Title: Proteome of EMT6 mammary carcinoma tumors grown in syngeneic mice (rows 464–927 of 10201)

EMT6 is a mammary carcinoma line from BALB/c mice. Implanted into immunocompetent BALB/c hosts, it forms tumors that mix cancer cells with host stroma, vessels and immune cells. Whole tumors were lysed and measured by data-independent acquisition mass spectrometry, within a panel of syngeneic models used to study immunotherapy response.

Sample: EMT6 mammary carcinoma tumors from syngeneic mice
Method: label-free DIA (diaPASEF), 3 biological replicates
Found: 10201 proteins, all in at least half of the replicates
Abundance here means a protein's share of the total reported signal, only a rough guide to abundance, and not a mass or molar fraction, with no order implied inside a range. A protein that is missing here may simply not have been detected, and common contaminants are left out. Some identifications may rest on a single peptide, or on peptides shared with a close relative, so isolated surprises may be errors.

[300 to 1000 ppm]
Acat1 (Acetyl-CoA acetyltransferase, mitochondrial); Actr1a (Alpha-centractin); Ahcy (Adenosylhomocysteinase); Ak2 (Adenylate kinase 2, mitochondrial); Akr1b1 (Aldo-keto reductase family 1 member B1); Aldh18a1 (Delta-1-pyrroline-5-carboxylate synthase); Anp32b (Acidic leucine-rich nuclear phosphoprotein 32 family member B); Anxa7 (Annexin A7); Ap1b1 (AP-1 complex subunit beta-1); Arcn1 (Coatomer subunit delta); Arhgdib (Rho GDP-dissociation inhibitor 2); Arl6ip5 (PRA1 family protein 3); Arpc1b (Actin-related protein 2/3 complex subunit 1B); Arpc5 (Actin-related protein 2/3 complex subunit 5); Asph (Aspartyl/asparaginyl beta-hydroxylase); Ass1 (Argininosuccinate synthase); Atp1b3 (Sodium/potassium-transporting ATPase subunit beta-3); Atp2a1 (Sarcoplasmic/endoplasmic reticulum calcium ATPase 1); Atp2a2 (Sarcoplasmic/endoplasmic reticulum calcium ATPase 2); Atp6v0d1 (V-type proton ATPase subunit d 1); Cand1 (Cullin-associated NEDD8-dissociated protein 1); Capn2 (Calpain-2 catalytic subunit); Cavin1 (Caveolae-associated protein 1); Cd44 (CD44 antigen); Cd63 (CD63 antigen); Cept1 (Choline/ethanolaminephosphotransferase 1); Cfh (Complement factor H); Colgalt1 (Procollagen galactosyltransferase 1).
Copb1 (Coatomer subunit beta); Copb2 (Coatomer subunit beta'); Ctsd (Cathepsin D); Cyb5a (Cytochrome b5); Dars1 (Aspartate--tRNA ligase, cytoplasmic); Ddx21 (Nucleolar RNA helicase 2); Dld (Dihydrolipoyl dehydrogenase, mitochondrial); Dnaja2 (DnaJ homolog subfamily A member 2); Dut (Deoxyuridine 5'-triphosphate nucleotidohydrolase); Ehd2 (EH domain-containing protein 2); Eif2s1 (Eukaryotic translation initiation factor 2 subunit 1); Eif2s3y (Eukaryotic translation initiation factor 2 subunit 3, Y-linked); Eif6 (Eukaryotic translation initiation factor 6); Elob (Elongin-B); Esyt1 (Extended synaptotagmin-1); Etf1 (Eukaryotic peptide chain release factor subunit 1); Fasn (Fatty acid synthase); Fbn1 (Fibrillin-1); Fbxl22 (F-box and leucine-rich protein 22); Fcgr2 (Low affinity immunoglobulin gamma Fc region receptor II); Fh (Fumarate hydratase, mitochondrial); Fkbp1a (Peptidyl-prolyl cis-trans isomerase FKBP1A); Fkbp4 (Peptidyl-prolyl cis-trans isomerase FKBP4); Get3 (ATPase GET3); Glo1 (Lactoylglutathione lyase); Gnai3 (Guanine nucleotide-binding protein G(i) subunit alpha-3); Gnas (Guanine nucleotide-binding protein G(s) subunit alpha isoforms short); Gnl1 (Guanine nucleotide-binding protein-like 1).
Gstm2 (Glutathione S-transferase Mu 2); H1-4 (Histone H1.4); Hadha (Trifunctional enzyme subunit alpha, mitochondrial); Hic2 (Hypermethylated in cancer 2 protein); Hint1 (Adenosine 5'-monophosphoramidase HINT1); Hnrnpa0 (Heterogeneous nuclear ribonucleoprotein A0); Hnrnpul2 (Heterogeneous nuclear ribonucleoprotein U-like protein 2); Hsd17b12 (Very-long-chain 3-oxoacyl-CoA reductase); Hyou1 (Hypoxia up-regulated protein 1); Iars1 (Isoleucine--tRNA ligase, cytoplasmic); Ighm (Immunoglobulin heavy constant mu); Ilf2 (Interleukin enhancer-binding factor 2); Immt (MICOS complex subunit Mic60); Kars1 (Lysine--tRNA ligase); Khsrp (Far upstream element-binding protein 2); Kpnb1 (Importin subunit beta-1); Krtcap2 (Dolichyl-diphosphooligosaccharide--protein glycosyltransferase subunit KCP2); Lasp1 (LIM and SH3 domain protein 1); Lgals7 (Galectin-7); Macroh2a1 (Core histone macro-H2A.1); Manf (Mesencephalic astrocyte-derived neurotrophic factor); Mtdh (Protein LYRIC); Mthfd1l (Monofunctional C1-tetrahydrofolate synthase, mitochondrial); Myadm (Myeloid-associated differentiation marker); Napa (Alpha-soluble NSF attachment protein); Ndufs2 (NADH dehydrogenase [ubiquinone] iron-sulfur protein 2, mitochondrial); Nop56 (Nucleolar protein 56); Npc2 (NPC intracellular cholesterol transporter 2).
Nudc (Nuclear migration protein nudC); Pcna (Proliferating cell nuclear antigen); Pdha2 (Pyruvate dehydrogenase E1 component subunit alpha, testis-specific form, mitochondrial); Pdlim1 (PDZ and LIM domain protein 1); Plod2 (Procollagen-lysine,2-oxoglutarate 5-dioxygenase 2); Por (NADPH--cytochrome P450 reductase); Prmt1 (Protein arginine N-methyltransferase 1); Psma1 (Proteasome subunit alpha type-1); Psma3 (Proteasome subunit alpha type-3); Psma4 (Proteasome subunit alpha type-4); Psma5 (Proteasome subunit alpha type-5); Psmb1 (Proteasome subunit beta type-1); Psmb2 (Proteasome subunit beta type-2); Psmb4 (Proteasome subunit beta type-4); Psmb8 (Proteasome subunit beta type-8); Psmc1 (26S proteasome regulatory subunit 4); Psmc3 (26S proteasome regulatory subunit 6A); Psmc4 (26S proteasome regulatory subunit 6B); Psmd11 (26S proteasome non-ATPase regulatory subunit 11); Psmd6 (26S proteasome non-ATPase regulatory subunit 6); Psme2 (Proteasome activator complex subunit 2); Rab18 (Ras-related protein Rab-18); Radil (Ras-associating and dilute domain-containing protein); Rnh1 (Ribonuclease inhibitor); Rps24 (Small ribosomal subunit protein eS24); Rrbp1 (Ribosome-binding protein 1); Rtn3 (Reticulon-3); Ruvbl2 (RuvB-like 2).
Samhd1 (Deoxynucleoside triphosphate triphosphohydrolase SAMHD1); Sar1b (Small COPII coat GTPase SAR1B); Sec11a (Signal peptidase complex catalytic subunit SEC11A); Septin9 (Septin-9); Serpinb6 (Serpin B6); Sf3b1 (Splicing factor 3B subunit 1); Sfpq (Splicing factor, proline- and glutamine-rich); Sh3bgrl (Adapter Sh3bgrl); Shmt2 (Serine hydroxymethyltransferase, mitochondrial); Snrnp70 (U1 small nuclear ribonucleoprotein 70 kDa); Snrpd2 (Small nuclear ribonucleoprotein Sm D2); Snrpe (Small nuclear ribonucleoprotein E); Sod1 (Superoxide dismutase [Cu-Zn]); Spata16 (Spermatogenesis-associated protein 16); Spcs2 (Signal peptidase complex subunit 2); Sptan1 (Spectrin alpha chain, non-erythrocytic 1); Srm (Spermidine synthase); Srsf6 (Serine/arginine-rich splicing factor 6); Ssb (Lupus La protein homolog); Sub1 (Activated RNA polymerase II transcriptional coactivator p15); Tap2 (Antigen peptide transporter 2); Tecr (Very-long-chain enoyl-CoA reductase); Tgfbi (Transforming growth factor-beta-induced protein ig-h3); Tgm2 (Protein-glutamine gamma-glutamyltransferase 2); Tmod3 (Tropomodulin-3); Tpt1 (Translationally-controlled tumor protein); Trim28 (Transcription intermediary factor 1-beta); Trrap (Transformation/transcription domain-associated protein).
U2af2 (Splicing factor U2AF 65 kDa subunit); Uba1 (Ubiquitin-like modifier-activating enzyme 1); Vapa (Vesicle-associated membrane protein-associated protein A); Vwa5a (von Willebrand factor A domain-containing protein 5A).

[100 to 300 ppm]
Abce1 (ATP-binding cassette sub-family E member 1); Acly (ATP-citrate synthase); Acot9 (Acyl-coenzyme A thioesterase 9, mitochondrial); Actbl2 (Beta-actin-like protein 2); Actg2 (Actin, gamma-enteric smooth muscle); Actr5 (Actin-related protein 5); Ahsa1 (Activator of 90 kDa heat shock protein ATPase homolog 1); Ahsg (Alpha-2-HS-glycoprotein); Ak1 (Adenylate kinase isoenzyme 1); Akr1a1 (Aldo-keto reductase family 1 member A1); Aldh1l1 (Cytosolic 10-formyltetrahydrofolate dehydrogenase).
Alyref (THO complex subunit 4); Ap2a1 (AP-2 complex subunit alpha-1); Ap2a2 (AP-2 complex subunit alpha-2); Ap2b1 (AP-2 complex subunit beta); Ap2s1 (AP-2 complex subunit sigma); Apex1 (DNA repair nuclease/redox regulator APEX1); Api5 (Apoptosis inhibitor 5); Apoa4 (Apolipoprotein A-IV); Apoe (Apolipoprotein E); Apoh (Beta-2-glycoprotein 1); Arf4 (ADP-ribosylation factor 4).
Arf5 (ADP-ribosylation factor 5); Arl1 (ADP-ribosylation factor-like protein 1); Arl3 (ADP-ribosylation factor-like protein 3); Arpc3 (Actin-related protein 2/3 complex subunit 3); Asah1 (Acid ceramidase); Atp5f1e (ATP synthase F(1) complex subunit epsilon, mitochondrial); Atp5pf (ATP synthase peripheral stalk subunit F6, mitochondrial); Atp6v1a (V-type proton ATPase catalytic subunit A); Atp6v1b2 (V-type proton ATPase subunit B, brain isoform); Atp6v1g1 (V-type proton ATPase subunit G 1); Atxn10 (Ataxin-10).
B2m (Beta-2-microglobulin); Bak1 (Bcl-2 homologous antagonist/killer); Banf1 (Barrier-to-autointegration factor); Bgn (Biglycan); Bri3bp (BRI3-binding protein); Bst2 (Bone marrow stromal antigen 2); Bub3 (Mitotic checkpoint protein BUB3); Capn1 (Calpain-1 catalytic subunit); Caprin1 (Caprin-1); Cav1 (Caveolin-1); Cbx3 (Chromobox protein homolog 3).
Cd177 (CD177 antigen); Cdc42 (Cell division control protein 42 homolog); Cdk1 (Cyclin-dependent kinase 1); Cep104 (Centrosomal protein of 104 kDa); Chchd3 (MICOS complex subunit Mic19); Chmp4b (Charged multivesicular body protein 4b); Ckb (Creatine kinase B-type); Clu (Clusterin); Cnn3 (Calponin-3); Cnpy2 (Protein canopy homolog 2); Col4a3 (Collagen alpha-3(IV) chain).
Col6a1 (Collagen alpha-1(VI) chain); Col6a2 (Collagen alpha-2(VI) chain); Copg1 (Coatomer subunit gamma-1); Copz1 (Coatomer subunit zeta-1); Cotl1 (Coactosin-like protein); Cox6b1 (Cytochrome c oxidase subunit 6B1); Cox7c (Cytochrome c oxidase subunit 7C, mitochondrial); Cpne3 (Copine-3); Crmp1 (Dihydropyrimidinase-related protein 1); Cstb (Cystatin-B); Ctbp1 (C-terminal-binding protein 1).
Ctps1 (CTP synthase 1); Ctsg (Cathepsin G); Cybb (NADPH oxidase 2); Ddb1 (DNA damage-binding protein 1); Ddx3x (ATP-dependent RNA helicase DDX3X); Dhx15 (ATP-dependent RNA helicase DHX15); Dnajb11 (DnaJ homolog subfamily B member 11); Dnpep (Aspartyl aminopeptidase); Dpysl4 (Dihydropyrimidinase-related protein 4); Dynll1 (Dynein light chain 1, cytoplasmic); Echs1 (Enoyl-CoA hydratase, mitochondrial).
Ehd3 (EH domain-containing protein 3); Eif1a (Eukaryotic translation initiation factor 1A); Eif2s2 (Eukaryotic translation initiation factor 2 subunit 2); Eif3a (Eukaryotic translation initiation factor 3 subunit A); Eif3b (Eukaryotic translation initiation factor 3 subunit B); Eif3e (Eukaryotic translation initiation factor 3 subunit E); Eif3f (Eukaryotic translation initiation factor 3 subunit F); Eif3h (Eukaryotic translation initiation factor 3 subunit H); Eif4h (Eukaryotic translation initiation factor 4H); Eloc (Elongin-C); Epb41l2 (Band 4.1-like protein 2).
Eprs1 (Bifunctional glutamate/proline--tRNA ligase); Erap1 (Endoplasmic reticulum aminopeptidase 1); Ergic1 (Endoplasmic reticulum-Golgi intermediate compartment protein 1); Erh (Enhancer of rudimentary homolog); Erlin2 (Erlin-2); Ermp1 (Endoplasmic reticulum metallopeptidase 1); Erp44 (Endoplasmic reticulum resident protein 44); Esyt2 (Extended synaptotagmin-2); Etfa (Electron transfer flavoprotein subunit alpha, mitochondrial); Ewsr1 (RNA-binding protein EWS); F13a1 (Coagulation factor XIII A chain).
F2 (Prothrombin); Fabp3 (Fatty acid-binding protein, heart); Fabp4 (Fatty acid-binding protein, adipocyte); Faf2 (FAS-associated factor 2); Fam162a (Protein FAM162A); Farsb (Phenylalanine--tRNA ligase beta subunit); Fdps (Farnesyl pyrophosphate synthase); Fkbp11 (Peptidyl-prolyl cis-trans isomerase FKBP11); Fkbp2 (Peptidyl-prolyl cis-trans isomerase FKBP2); Fubp1 (Far upstream element-binding protein 1); G3bp1 (Ras GTPase-activating protein-binding protein 1).
G3bp2 (Ras GTPase-activating protein-binding protein 2); Galk1 (Galactokinase); Gar1 (H/ACA ribonucleoprotein complex subunit 1); Gars1 (Glycine--tRNA ligase); Gbp2 (Guanylate-binding protein 2); Gcn1 (Stalled ribosome sensor GCN1); Gda (Guanine deaminase); Got1 (Aspartate aminotransferase, cytoplasmic); Gpx3 (Glutathione peroxidase 3); Gpx4 (Phospholipid hydroperoxide glutathione peroxidase GPX4); Grpel1 (GrpE protein homolog 1, mitochondrial).
Gsr (Glutathione reductase, mitochondrial); Gstm3 (Glutathione S-transferase Mu 3); Gtf3c4 (General transcription factor 3C polypeptide 4); H1-5 (Histone H1.5); Hdac1 (Histone deacetylase 1); Hdlbp (Vigilin); Hexb (Beta-hexosaminidase subunit beta); Hmgb1 (High mobility group protein B1); Hnrnpf (Heterogeneous nuclear ribonucleoprotein F); Hrg (Histidine-rich glycoprotein); Hsd17b11 (Estradiol 17-beta-dehydrogenase 11).
Hsd17b4 (Peroxisomal multifunctional enzyme type 2); Hspb1 (Heat shock protein beta-1); Hspg2 (Basement membrane-specific heparan sulfate proteoglycan core protein); Hsph1 (Heat shock protein 105 kDa); Ier3ip1 (Immediate early response 3-interacting protein 1); Ighg1 (Ig gamma-1 chain C region secreted form); Inf2 (Inverted formin-2); Ipo4 (Importin-4); Ipo5 (Importin-5); Ipo7 (Importin-7); Itga5 (Integrin alpha-5).
Itgam (Integrin alpha-M); Itih4 (Inter alpha-trypsin inhibitor, heavy chain 4); Khdrbs1 (KH domain-containing, RNA-binding, signal transduction-associated protein 1); Kit (Mast/stem cell growth factor receptor Kit); Krt8 (Keratin, type II cytoskeletal 8); Lamc1 (Laminin subunit gamma-1); Lap3 (Cytosol aminopeptidase); Lars1 (Leucine--tRNA ligase, cytoplasmic); Lbr (Delta(14)-sterol reductase LBR); Lcn2 (Neutrophil gelatinase-associated lipocalin); Lgals3 (Galectin-3).
Lonp1 (Lon protease homolog, mitochondrial); Lrpap1 (Alpha-2-macroglobulin receptor-associated protein); Lsm3 (U6 snRNA-associated Sm-like protein LSm3); Luc7l2 (Putative RNA-binding protein Luc7-like 2); Lum (Lumican); Lyz2 (Lysozyme C-2); Man2a1 (Alpha-mannosidase 2); Maoa (Amine oxidase [flavin-containing] A); Map1s (Microtubule-associated protein 1S); Mapk1 (Mitogen-activated protein kinase 1); Mapk3 (Mitogen-activated protein kinase 3).
Mogs (Mannosyl-oligosaccharide glucosidase); Mov10 (Putative helicase MOV-10); Mrc1 (Macrophage mannose receptor 1); mt-Nd3 (NADH-ubiquinone oxidoreductase chain 3); Mtap (S-methyl-5'-thioadenosine phosphorylase); Mtcl1 (Microtubule cross-linking factor 1); Mthfd1 (C-1-tetrahydrofolate synthase, cytoplasmic); Mtpn (Myotrophin); Myh14 (Myosin-14); Myo1c (Unconventional myosin-Ic); Ncam1 (Neural cell adhesion molecule 1).
Ncstn (Nicastrin); Ndrg1 (Protein NDRG1); Ndufa13 (NADH dehydrogenase [ubiquinone] 1 alpha subcomplex subunit 13); Ndufa2 (NADH dehydrogenase [ubiquinone] 1 alpha subcomplex subunit 2); Ndufb7 (NADH dehydrogenase [ubiquinone] 1 beta subcomplex subunit 7); Ndufs3 (NADH dehydrogenase [ubiquinone] iron-sulfur protein 3, mitochondrial); Ndufv1 (NADH dehydrogenase [ubiquinone] flavoprotein 1, mitochondrial); Ndufv2 (NADH dehydrogenase [ubiquinone] flavoprotein 2, mitochondrial); Nedd4 (E3 ubiquitin-protein ligase NEDD4); Niban2 (Protein Niban 2); Nnt (NAD(P) transhydrogenase, mitochondrial).
Nomo1 (BOS complex subunit NOMO1); Nop2 (28S rRNA (cytosine-C(5))-methyltransferase); Nop58 (Nucleolar protein 58); Nras (GTPase NRas); Nucb1 (Nucleobindin-1); Nup85 (Nuclear pore complex protein Nup85); Nup93 (Nuclear pore complex protein Nup93); Ogdh (2-oxoglutarate dehydrogenase complex component E1); Ogn (Mimecan); Oxct1 (Succinyl-CoA:3-ketoacid coenzyme A transferase 1, mitochondrial); Pafah1b1 (Platelet-activating factor acetylhydrolase IB subunit beta).
Pafah1b2 (Platelet-activating factor acetylhydrolase IB subunit alpha2); Pafah1b3 (Platelet-activating factor acetylhydrolase IB subunit alpha1); Park7 (Parkinson disease protein 7 homolog); Pdcd6 (Programmed cell death protein 6); Pdcd6ip (Programmed cell death 6-interacting protein); Pdhb (Pyruvate dehydrogenase E1 component subunit beta, mitochondrial); Pdlim7 (PDZ and LIM domain protein 7); Pfkp (ATP-dependent 6-phosphofructokinase, platelet type); Pgrmc1 (Membrane-associated progesterone receptor component 1); Plod3 (Multifunctional procollagen lysine hydroxylase and glycosyltransferase LH3); Plp2 (Proteolipid protein 2).
Pls3 (Plastin-3); Postn (Periostin); Ppa1 (Inorganic pyrophosphatase); Ppp1ca (Serine/threonine-protein phosphatase PP1-alpha catalytic subunit); Ppp2r1a (Serine/threonine-protein phosphatase 2A 65 kDa regulatory subunit A alpha isoform); Prdx4 (Peroxiredoxin-4); Prep (Prolyl endopeptidase); Prpf19 (Pre-mRNA-processing factor 19); Prpf8 (Pre-mRNA-processing-splicing factor 8); Prps1 (Ribose-phosphate pyrophosphokinase 1); Psat1 (Phosphoserine aminotransferase).
Psmb10 (Proteasome subunit beta type-10); Psmb3 (Proteasome subunit beta type-3); Psmc2 (26S proteasome regulatory subunit 7); Psmc6 (26S proteasome regulatory subunit 10B); Psmd12 (26S proteasome non-ATPase regulatory subunit 12); Psmd13 (26S proteasome non-ATPase regulatory subunit 13); Psmd3 (26S proteasome non-ATPase regulatory subunit 3); Psmd5 (26S proteasome non-ATPase regulatory subunit 5); Psmd7 (26S proteasome non-ATPase regulatory subunit 7); Ptgs1 (Prostaglandin G/H synthase 1); Ptprc (Receptor-type tyrosine-protein phosphatase C).
Pttg1ip (Pituitary tumor-transforming gene 1 protein-interacting protein); Qars1 (Glutamine--tRNA ligase); Rab14 (Ras-related protein Rab-14); Rab1b (Ras-related protein Rab-1B); Rab21 (Ras-related protein Rab-21); Rac2 (Ras-related C3 botulinum toxin substrate 2); Raly (RNA-binding protein Raly); Ranbp1 (Ran-specific GTPase-activating protein); Rap1b (Ras-related protein Rap-1b); Rars1 (Arginine--tRNA ligase, cytoplasmic); Rbm3 (RNA-binding protein 3).
Rbm8a (RNA-binding protein 8A); Rcc2 (Protein RCC2); Rcn1 (Reticulocalbin-1); Rhoa (Transforming protein RhoA); Rhog (Rho-related GTP-binding protein RhoG); Rpl21 (Large ribosomal subunit protein eL21); Rpl29 (Large ribosomal subunit protein eL29); Rpl36a (Large ribosomal subunit protein eL42); Rpl9 (Large ribosomal subunit protein uL6); Rsu1 (Ras suppressor protein 1); Sacm1l (Phosphatidylinositol-3-phosphatase SAC1).
Samm50 (Sorting and assembly machinery component 50 homolog); Scp2 (Sterol carrier protein 2); Sec13 (Protein SEC13 homolog); Sec22b (Vesicle-trafficking protein SEC22b); Sec31a (Protein transport protein Sec31A); Sec61g (Protein transport protein Sec61 subunit gamma); Selenoi (Ethanolaminephosphotransferase 1); Septin11 (Septin-11); Serbp1 (SERPINE1 mRNA-binding protein 1); Serpina3m (Serine protease inhibitor A3M); Serpinf2 (Alpha-2-antiplasmin).
Sh3bgrl3 (SH3 domain-binding glutamic acid-rich-like protein 3); Slc16a3 (Monocarboxylate transporter 4); Slc25a1 (Tricarboxylate transport protein, mitochondrial); Slc25a11 (Mitochondrial 2-oxoglutarate/malate carrier protein); Slc25a13 (Electrogenic aspartate/glutamate antiporter SLC25A13, mitochondrial); Snrpa (U1 small nuclear ribonucleoprotein A); Snrpa1 (U2 small nuclear ribonucleoprotein A'); Sod2 (Superoxide dismutase [Mn], mitochondrial); Spcs3 (Signal peptidase complex subunit 3); Sptbn1 (Spectrin beta chain, non-erythrocytic 1); Srsf2 (Serine/arginine-rich splicing factor 2).
Ssr3 (Translocon-associated protein subunit gamma); St13 (Hsc70-interacting protein); Stat1 (Signal transducer and activator of transcription 1); Sting1 (Stimulator of interferon genes protein); Stmn1 (Stathmin); Strap (Serine-threonine kinase receptor-associated protein); Suclg1 (Succinate--CoA ligase [ADP/GDP-forming] subunit alpha, mitochondrial); Syngr2 (Synaptogyrin-2); Taldo1 (Transaldolase); Tap1 (Antigen peptide transporter 1); Tars1 (Threonine--tRNA ligase 1, cytoplasmic).
Thy1 (Thy-1 membrane glycoprotein); Tm9sf2 (Transmembrane 9 superfamily member 2); Tm9sf3 (Transmembrane 9 superfamily member 3); Tm9sf4 (Transmembrane 9 superfamily member 4); Tmed2 (Transmembrane emp24 domain-containing protein 2); Tmed5 (Transmembrane emp24 domain-containing protein 5); Tmem109 (Voltage-gated monoatomic cation channel TMEM109); Tmem43 (Transmembrane protein 43); Tmpo (Lamina-associated polypeptide 2, isoforms beta/delta/epsilon/gamma); Tmx1 (Thioredoxin-related transmembrane protein 1); Tnpo1 (Transportin-1).
Top1 (DNA topoisomerase 1); Tpp2 (Tripeptidyl-peptidase 2); Trap1 (Heat shock protein 75 kDa, mitochondrial); Tspo (Translocator protein); Ttr (Transthyretin); Tuba1c (Tubulin alpha-1C chain); Tuba4a (Tubulin alpha-4A chain); Tubb6 (Tubulin beta-6 chain); Tufm (Elongation factor Tu, mitochondrial); Ube2l3 (Ubiquitin-conjugating enzyme E2 L3); Ube2m (NEDD8-conjugating enzyme Ubc12).
Ugdh (UDP-glucose 6-dehydrogenase); Ugt1a7 (UDP-glucuronosyltransferase 1A7); Ush1c (Harmonin); Usp5 (Ubiquitin carboxyl-terminal hydrolase 5); Vav1 (Proto-oncogene vav); Vav3 (Guanine nucleotide exchange factor VAV3); Vps26a (Vacuolar protein sorting-associated protein 26A); Vps29 (Vacuolar protein sorting-associated protein 29); Vps35 (Vacuolar protein sorting-associated protein 35); Xpnpep1 (Xaa-Pro aminopeptidase 1); Ybx3 (Y-box-binding protein 3).
Zyx (Zyxin).